# Uncharacterized protein (CGREF1) in Canis lupus

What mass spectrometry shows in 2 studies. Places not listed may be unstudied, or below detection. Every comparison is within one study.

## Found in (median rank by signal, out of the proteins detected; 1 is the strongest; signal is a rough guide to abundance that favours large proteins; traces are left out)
• cerebrospinal fluid; rank 300 of 1000 (1 study)

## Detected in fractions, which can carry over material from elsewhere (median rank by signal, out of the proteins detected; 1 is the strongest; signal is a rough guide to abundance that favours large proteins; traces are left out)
• jejunum, mucus; rank 810 of 3500 (1 study)

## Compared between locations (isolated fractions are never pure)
• SEC fraction 3 (EV-enriched) vs intact CSF, in pooled cerebrospinal fluid from dogs: 3.7x lower (n=3)